**Pseudomonas putida cbpA – Curved DNA-binding protein [Q88DH7]**

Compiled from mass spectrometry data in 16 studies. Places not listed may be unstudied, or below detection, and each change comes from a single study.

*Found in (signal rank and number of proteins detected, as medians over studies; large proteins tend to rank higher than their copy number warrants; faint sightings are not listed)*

- cultured cells; rank 400 of 2000 (16 studies, middle half 370 to 500)

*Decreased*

- acetate-evolved clone vs parental strain, both grown in 100 mM acetate [genome-reduced Pseudomonas putida KT2440 SEM1.4 cells grown on acetate minimal medium]: 1.8x (n=4)
- gacA E197K and fabB L77P double mutant vs parental strain, both grown in 100 mM acetate [genome-reduced Pseudomonas putida KT2440 SEM1.4 cells grown on acetate minimal medium]: 1.8x (n=4)